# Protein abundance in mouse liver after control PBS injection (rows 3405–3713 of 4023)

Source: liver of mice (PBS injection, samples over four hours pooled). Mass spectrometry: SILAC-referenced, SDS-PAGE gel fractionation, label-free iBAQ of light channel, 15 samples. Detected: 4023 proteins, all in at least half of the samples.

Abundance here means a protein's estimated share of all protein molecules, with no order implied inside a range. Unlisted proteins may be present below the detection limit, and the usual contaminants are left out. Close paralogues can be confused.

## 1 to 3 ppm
  Abca1
  Adam10
  Akt1
  Angptl3
  Arfrp1
  Armh3
  Ascc2
  Atxn2
  Cnp
  Cog6
  Col1a1
  Cpsf2
  Crnkl1
  Cux1
  Dennd4c
  Dip2b
  Dus3l
  Dysf
  Edc4
  Efr3a
  Eif2d
  Erbin
  Exoc1
  Exosc1
  F10
  Get4
  Gpat4
  Gsk3b
  Ifi204
  Igtp
  Ints3
  Larp7
  Mbd3
  Mcmbp
  Mphosph10
  Nek9
  Nipbl
  Nop14
  Nop2
  Ogn
  Otud4
  Pik3c3
  Pip4k2b
  Plekho2
  Pno1
  Ppp1r11
  Prrc2a
  Psph
  Ptdss1
  Ptprj
  Ralgapa2
  Reps1
  Rnf213
  Rpl36a
  Rptor
  Scyl3
  Smpdl3a
  Srpk1
  Svil
  Taf2
  Thoc1
  Tns2
  Trim56
  Triobp
  Upf2
  Usp16

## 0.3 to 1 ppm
  Abitram
  Acsm2
  Actn3
  Afg2a
  Agps
  Ahctf1
  Ahnak2
  Aldh1l2
  Ankhd1
  Ankle2
  Ankrd28
  Ap1s1
  Ap3d1
  Arap2
  Arhgap18
  Arhgap5
  Arhgef10l
  Arhgef7
  Arrb1
  Arrb2
  Arvcf
  Asap2
  Asb13
  Atxn2l
  Baiap2
  Bcas3
  Bin1
  Bin3
  Bmp2k
  C1galt1
  C1qb
  Cbr3
  Ccny
  Cdc123
  Cdc42bpa
  Cep350
  Cfdp1
  Cfi
  Cggbp1
  Chmp1b2
  Clca3a1
  Clmn
  Cog2
  Col6a5
  Ctcf
  Dab2
  Dars2
  Dhx29
  Dipk2a
  Dnaja4
  Dsg2
  Edc3
  Edem3
  Ehbp1
  Eif4g3
  Elmo3
  Elp3
  Enpp4
  Exosc10
  Exosc7
  F11
  F13b
  F5
  Fadd
  Faim
  Fchsd2
  Fermt3
  Fhit
  Galnt1
  Gbp1
  Glmn
  Gna13
  Gpatch1
  Gtf3c4
  Gucy1a1
  Gvin1
  Hars2
  Hdac6
  Hdgfl3
  Heatr5b
  Hspa12a
  Hspa14
  Htt
  Ifit3
  Igfbp4
  Ighg2c
  Inpp5b
  Inpp5f
  Ints14
  Ints4
  Ints7
  Ipo8
  Itga5
  Itgal
  Itsn1
  Klhdc7a
  Ktn1
  Lad1
  Lamb1
  Lamb2
  Lmo7
  Lrrc40
  Lyar
  Maged1
  Magi1
  Man1b1
  Mapkap1
  Marchf6
  Mark3
  Mast1
  Mcf2l
  Med1
  Mettl13
  Mix23
  Mlx
  Mlxipl
  Mms19
  Mpp7
  Mt1
  Mybpc1
  Myh15
  Myh7
  Myo1d
  Naaa
  Naalad2
  Ncald
  Ndst1
  Neb
  Nelfb
  Nudcd2
  Nup133
  Nup160
  Ociad2
  Ocln
  Oga
  Osbpl11
  P4ha1
  Parp14
  Parp4
  Pbdc1
  Pdcd11
  Pfdn4
  Pfdn5
  Phka2
  Pik3c2a
  Podxl
  Polr3c
  Ppan
  Ppcdc
  Ppih
  Ppil2
  Ppl
  Ppp1r3b
  Ppp1r9b
  Ppp4r1
  Prkca
  Pum3
  Qrsl1
  R3hdm1
  Rab12
  Rab13
  Rabgap1l
  Ralbp1
  Raph1
  Rasa1
  Rbm28
  Reps2
  Rin3
  Rint1
  Rnf40
  Rp2
  Rpap3
  Rprd2
  Rrm1
  Rrp9
  Rtf2
  Rufy1
  Rxra
  Scaf4
  Scel
  Sdf4
  Secisbp2l
  Septin4
  Shroom2
  Slain2
  Slc4a1ap
  Slu7
  Smarca2
  Spag7
  Stk38
  Stx17
  Stxbp1
  Supt6h
  Syne2
  Taok1
  Tbc1d5
  Tcerg1
  Tcn2
  Tcp11l2
  Tep1
  Thbs1
  Thoc2
  Thoc3
  Thoc5
  Timm21
  Tmem135
  Tnc
  Tnks1bp1
  Tnnt3
  Tns3
  Toe1
  Tpd52l1
  Tppp
  Trim3
  Trmt10c
  Trmt1l
  Trmt2a
  Ttc33
  Ttn
  Tut7
  Twf2
  Txndc17
  Ube2f
  Ube2j1
  Ube2o
  Ubr3
  Usp8
  Utp3
  Vasp
  Vnn3
  Vps33a
  Wapl
  Wdfy1
  Wdr20
  Wdr36
  Wdr43
  Wnk1
  Ylpm1
  Ythdc1
  Zc2hc1a
  Zhx1
  Zmat2
  Zmiz1